## CG17093, GH11711p in Drosophila melanogaster

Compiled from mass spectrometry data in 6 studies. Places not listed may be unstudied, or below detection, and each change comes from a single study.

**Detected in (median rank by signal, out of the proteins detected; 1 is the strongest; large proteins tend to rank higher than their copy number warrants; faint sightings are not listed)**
  male accessory gland [#8 of 1500 (1 study)]
  female reproductive tract [#27 of 1700 (1 study)]
  whole body [#160 of 4300 (2 studies, 120 to 200)]
  testis [#970 of 5700 (1 study)]
  head [#3400 of 5300 (1 study)]

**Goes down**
  germ-free vs conventionally reared [whole Drosophila melanogaster flies]: 2.1x (n=3)

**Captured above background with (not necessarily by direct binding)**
  anti-BRP immunoprecipitation vs IgG control [immunoprecipitates from synaptosome preparations of adult Drosophila melanogaster heads]: 11x (n=4)